**Eif1 (Eukaryotic translation initiation factor 1), Mus musculus (entries 1 to 158 of 316)**

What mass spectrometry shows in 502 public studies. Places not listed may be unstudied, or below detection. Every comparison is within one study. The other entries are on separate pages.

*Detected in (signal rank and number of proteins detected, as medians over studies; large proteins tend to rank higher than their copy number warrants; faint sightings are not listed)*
- spinal cord stem cell cultures  no. 160 of 7700 (1 study)
- small cell lung cancer cells  no. 170 of 5700 (1 study)
- muscle stem cells  no. 300 of 6900 (1 study)
- pancreatic cancer organoids  no. 260 of 5100 (1 study)
- pancreatic cancer cells  no. 380 of 7100 (1 study)
- activated B cells  no. 470 of 7800 (2 studies, 380 to 550)
- MutuDC cells  no. 440 of 6400 (1 study)
- pluripotent stem cells  no. 460 of 7000 (1 study)
- IMG microglial cells  no. 600 of 8100 (1 study)
- blood progenitor cells  no. 610 of 8300 (1 study)
- hematopoietic progenitor cells  no. 550 of 6600 (1 study)
- Ba/F3 cells  no. 430 of 3900 (2 studies, 240 to 620)
- iKras PDAC cells  no. 500 of 5100 (1 study)
- lung adenocarcinoma cells  no. 530 of 5500 (1 study)
- fetal liver HSPCs  no. 440 of 3800 (1 study)
- hepatoma cells  no. 680 of 8600 (1 study)
- Hoxb8-derived macrophages  no. 530 of 5100 (2 studies, 310 to 760)
- marginal zone B cells  no. 530 of 4900 (1 study)
- spleen T cells  no. 440 of 3300 (1 study)
- splenic marginal zone B cells  no. 540 of 4900 (1 study)
- LM3 cells  no. 580 of 5800 (1 study)
- BV-2 cells  no. 610 of 6100 (4 studies, 480 to 890)
- large intestine  no. 700 of 7300 (1 study)
- primary hepatocytes  no. 580 of 4900 (2 studies, 280 to 890)
- pancreatic epithelial cells  no. 610 of 5400 (1 study)
- CD8+ T cells  no. 690 of 6700 (12 studies, middle half 480 to 990)
- Hepa 1-6 cells  no. 680 of 6100 (2 studies, 340 to 1000)
- cochlea  no. 320 of 1300 (1 study)
- head  no. 680 of 5800 (1 study)
- Pfa1 embryonic fibroblasts  no. 400 of 1900 (1 study)
- dentate gyrus granule cell layer  no. 570 of 3700 (1 study)
- LSK hematopoietic stem and progenitor cells  no. 370 of 1500 (1 study)
- testis  no. 690 of 5200 (7 studies, 380 to 2800)
- activated T cells  no. 480 of 2300 (1 study)
- AML12 cells  no. 630 of 3900 (2 studies, 340 to 910)
- embryonic fibroblasts  no. 740 of 5300 (16 studies, middle half 540 to 1300)
- retinal progenitor cells  no. 700 of 4700 (1 study)
- bEnd.3 cells  no. 750 of 5300 (2 studies, 740 to 760)
- pancreatic islets  no. 870 of 7000 (4 studies, 590 to 3500)
- embryonic stem cells  no. 780 of 5400 (18 studies, middle half 350 to 1300)
- GT1-7 cells  no. 650 of 3700 (1 study)
- somatosensory cortex  no. 170 of 250 (1 study)
- forepaw  no. 640 of 3500 (1 study)
- natural killer cells  no. 740 of 4600 (2 studies, 700 to 780)
- NIH-3T3 cells  no. 780 of 4900 (7 studies, 190 to 1600)
- bone marrow-derived macrophages (Mus musculus with Mycobacterium avium)  no. 520 of 2100 (1 study)
- mammary tumor cells  no. 590 of 2700 (1 study)
- CD4+ T cells  no. 940 of 6600 (6 studies, 230 to 3700)
- subcutaneous white adipose tissue  no. 910 of 6100 (1 study)
- gastruloids  no. 880 of 5500 (1 study)
- gonadal adipose tissue  no. 950 of 6400 (1 study)
- AML cells  no. 890 of 5600 (1 study)
- cultured microglia  no. 1000 of 7000 (1 study)
- spleen  no. 1000 of 7000 (10 studies, middle half 610 to 1600)
- neocortex  no. 860 of 5100 (1 study)
- hippocampal CA pyramidal cell layer  no. 730 of 3800 (1 study)
- B16-F10 cells  no. 1000 of 7400 (1 study)
- pancreas  no. 840 of 4800 (4 studies, 320 to 1200)
- KPK cells  no. 740 of 3700 (1 study)
- bone marrow  no. 1100 of 7600 (2 studies, 520 to 1600)
- mini-oocytes  no. 960 of 6000 (1 study)
- microglia  no. 960 of 6000 (9 studies, middle half 770 to 1200)
- cortical cultures  no. 650 of 2700 (2 studies, 400 to 890)
- embryonic cerebral cortex  no. 990 of 6200 (2 studies, 69 to 1900)
- pericytes  no. 910 of 5000 (1 study)
- intestine  no. 1100 of 7800 (2 studies, 910 to 1400)
- spermatocytes  no. 1100 of 7000 (1 study)
- preCFU-E bone marrow progenitors  no. 870 of 4400 (1 study)
- γδT17 cells  no. 1000 of 6100 (1 study)
- full-grown oocytes  no. 760 of 3200 (2 studies, 690 to 830)
- cytotoxic T cells  no. 1100 of 6700 (4 studies, 400 to 1600)
- immortalized bone marrow-derived macrophages  no. 860 of 3900 (4 studies, 300 to 2200)
- granulosa cells  no. 780 of 3200 (1 study)
- back skin  no. 840 of 3600 (1 study)
- rod photoreceptors  no. 460 of 1100 (1 study)
- cecum  no. 920 of 4200 (1 study)
- Paneth cells (Mus musculus with Salmonella enterica)  no. 960 of 4600 (1 study)
- neuroblastoma tumor  no. 1300 of 8200 (2 studies, 290 to 2300)
- brain endothelial cells  no. 940 of 4300 (3 studies, 830 to 1600)
- quadriceps muscle  no. 940 of 4200 (2 studies, 670 to 1200)
- T-cell blasts  no. 940 of 4100 (1 study)
- right ventricle  no. 1000 of 4800 (4 studies, 970 to 1500)
- lung  no. 1200 of 6200 (12 studies, middle half 1000 to 1800)
- RAW264.7 cells (Mus musculus with Streptococcus suis)  no. 790 of 2800 (1 study)
- neural progenitor cells  no. 730 of 2400 (3 studies, 520 to 1300)
- Paneth cells  no. 1000 of 4600 (1 study)
- KP-1 cells  no. 910 of 3600 (1 study)
- left ventricle  no. 1100 of 4800 (5 studies, 920 to 1800)
- olfactory bulb  no. 920 of 3600 (1 study)
- prostate  no. 850 of 3100 (2 studies, 650 to 1100)
- retina  no. 940 of 3800 (8 studies, middle half 700 to 1400)
- spermatogonia  no. 1300 of 7300 (1 study)
- 1-cell embryo  no. 780 of 2500 (1 study)
- gastrocnemius muscle  no. 1100 of 4700 (2 studies, 880 to 1300)
- splenic CD4+ T cells  no. 650 of 1700 (1 study)
- 2-cell embryo  no. 750 of 2200 (1 study)
- tibialis anterior muscle  no. 790 of 2500 (2 studies, 430 to 1100)
- round spermatids  no. 1200 of 6100 (2 studies, 600 to 1900)
- preMegE bone marrow progenitors  no. 1000 of 4200 (1 study)
- Renca cells  no. 490 of 920 (1 study)
- 8-cell embryo  no. 790 of 2400 (1 study)
- dentate gyrus  no. 1100 of 4700 (1 study)
- gonadal white adipocytes  no. 1400 of 7600 (1 study)
- reticulocytes  no. 740 of 2000 (1 study)
- mIMCD-3 cells  no. 1200 of 5100 (2 studies, 480 to 1900)
- small intestine  no. 1300 of 6000 (2 studies, 630 to 1900)
- skin  no. 1200 of 5500 (2 studies, 860 to 1600)
- RIL-175 cells  no. 740 of 1900 (1 study)
- peritoneal exudate cells  no. 1200 of 4700 (1 study)
- immortalized macrophages  no. 1000 of 3400 (2 studies, 770 to 1200)
- peripheral nerve  no. 940 of 2900 (1 study)
- Pfa1 cells  no. 1100 of 4100 (1 study)
- sciatic nerve  no. 1200 of 5000 (2 studies, 1100 to 1400)
- aorta  no. 1200 of 4800 (1 study)
- MII oocytes  no. 850 of 2300 (1 study)
- skeletal muscle  no. 1100 of 3600 (11 studies, middle half 810 to 1500)
- brown adipose tissue  no. 1200 of 4700 (5 studies, 700 to 2800)
- muscle satellite cells  no. 950 of 2700 (1 study)
- CLU177 cells  no. 1200 of 4100 (1 study)
- cortical cultures (Mus musculus with Human alphaherpesvirus 1)  no. 1200 of 4100 (1 study)
- hippocampal neurons  no. 1700 of 8000 (1 study)
- liver  no. 1300 of 4800 (67 studies, middle half 1000 to 1800)
- ovary  no. 1600 of 6900 (2 studies, 670 to 2500)
- blood myeloid cells  no. 1500 of 6000 (1 study)
- CGR8 cells  no. 1500 of 6000 (1 study)
- heart  no. 1200 of 4000 (22 studies, middle half 980 to 1800)
- anterior presomitic mesoderm  no. 1700 of 7500 (1 study)
- posterior presomitic mesoderm  no. 1700 of 7400 (1 study)
- cardiac outflow tract  no. 1600 of 6200 (1 study)
- bone marrow pro/pre-B cells  no. 1300 of 4200 (1 study)
- soleus muscle  no. 1400 of 4600 (4 studies, 630 to 1700)
- hematopoietic stem cells  no. 1400 of 5100 (2 studies, 740 to 2100)
- colon  no. 1300 of 4100 (8 studies, middle half 800 to 1500)
- somites  no. 1800 of 7500 (1 study)
- cardiac endothelial cells  no. 940 of 2100 (1 study)
- glomerulus  no. 1800 of 7400 (2 studies, 770 to 2700)
- Hoxb8-FL cells  no. 1100 of 2600 (1 study)
- C2C12 myotubes  no. 1500 of 5400 (2 studies, 920 to 2100)
- mast cells  no. 1700 of 6600 (1 study)
- tenocytes  no. 1600 of 6200 (1 study)
- spleen B cells  no. 1600 of 5900 (2 studies, 1100 to 2100)
- visceral adipose tissue  no. 1700 of 6300 (2 studies, 1300 to 2000)
- neural stem cells  no. 1700 of 6500 (2 studies, 510 to 2800)
- lung neutrophils  no. 1400 of 4200 (1 study)
- alveolar macrophages  no. 1300 of 4000 (1 study)
- cortical GFP-negative cells  no. 1300 of 3900 (2 studies, 1200 to 1500)
- cortex  no. 1400 of 4200 (3 studies, 430 to 1400)
- brainstem  no. 1500 of 5000 (2 studies, 1200 to 1800)
- T cells  no. 1700 of 6100 (3 studies, 1000 to 2600)
- brain  no. 1500 of 4600 (24 studies, middle half 1200 to 2100)
- E0771 cells  no. 1700 of 6000 (1 study)
- left atrium  no. 1600 of 5300 (2 studies, 1200 to 2000)
- right atrium  no. 1600 of 5500 (2 studies, 1200 to 2000)
- cortical neurons  no. 1700 of 5800 (2 studies, 1300 to 2100)
- stomach  no. 2000 of 7700 (3 studies, 840 to 3100)
- BMA3.1A7 cells  no. 1700 of 5500 (1 study)
- aortic arch  no. 980 of 1700 (1 study)
- Th17 cells  no. 1300 of 3100 (1 study)